Gm20547 (Complement C2) in Mus musculus [B8JJN0]

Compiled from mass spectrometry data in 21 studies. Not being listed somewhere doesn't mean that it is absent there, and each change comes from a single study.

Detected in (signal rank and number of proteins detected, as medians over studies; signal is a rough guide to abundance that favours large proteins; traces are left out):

- left atrium | rank 440 of 5500 (1 study)
- right atrium | rank 440 of 5500 (1 study)
- tendon | rank 320 of 2300 (1 study)
- pancreatic ductal adenocarcinoma xenograft (Homo sapiens with Mus musculus) | rank 480 of 2800 (1 study)
- right ventricle | rank 800 of 4900 (3 studies, 800 to 1700)
- left ventricle | rank 810 of 4800 (3 studies, 690 to 1600)
- thoracic aorta | rank 1200 of 7900 (1 study)
- kidney (Mus musculus with Mouse kidney parvovirus) | rank 770 of 2100 (1 study)
- skin | rank 850 of 2300 (2 studies, 410 to 1300)
- muscle | rank 1200 of 3500 (1 study)
- quadriceps muscle | rank 1600 of 4700 (2 studies, 420 to 2700)
- blood myeloid cells | rank 3500 of 6000 (1 study)
- posterior presomitic mesoderm | rank 5000 of 7400 (1 study)
- anterior presomitic mesoderm | rank 5100 of 7500 (1 study)

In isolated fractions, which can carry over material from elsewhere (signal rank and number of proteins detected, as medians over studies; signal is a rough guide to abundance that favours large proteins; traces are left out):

- blood plasma, extracellular vesicles | rank 13 of 1500 (1 study)

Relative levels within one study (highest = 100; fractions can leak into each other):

- liver 100, kidney 83, brain 33

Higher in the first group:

- 50 uM H2O2 for 6 h vs untreated — mouse 661W photoreceptor-derived cells — 1.8x (n=3)
- 50 uM H2O2 for 12 h vs untreated — mouse 661W photoreceptor-derived cells — 2.2x (n=3)
- high-fat diet vs normal chow diet — aorta arch of adult male Ldlr-/- mice — 2.8x (n=5)
- adenine-induced chronic kidney disease vs control diet, both vehicle-treated — tibial bone marrow of adult male C57BL/6JCrl mice — 1.6x (n=5)
- skin incision vs sham — skin of mice — 3x (n=3)

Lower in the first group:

- Lrrc58 siRNA B vs scramble siRNA — primary hepatocytes isolated from mouse liver, cultured — 1.6x (n=5)
- 450 mOsm/l medium vs 350 mOsm/l control, both at 37 °C — quiescent primary lung fibroblasts from mice, grown to confluence in culture — 1.5x (n=2)
- 32 °C vs 37 °C, both in 350 mOsm/l medium — quiescent primary lung fibroblasts from mice, grown to confluence in culture — 1.4x (n=2)

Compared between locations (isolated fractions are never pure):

- kidney vs brain — Mus musculus — 2.5x higher (n=2)
- left atrium vs left ventricle — heart tissue of mice — 1.9x higher (n=3)
- liver vs brain — Mus musculus — 3x higher (n=2)
- right atrium vs right ventricle — heart tissue of mice — 1.8x higher (n=3)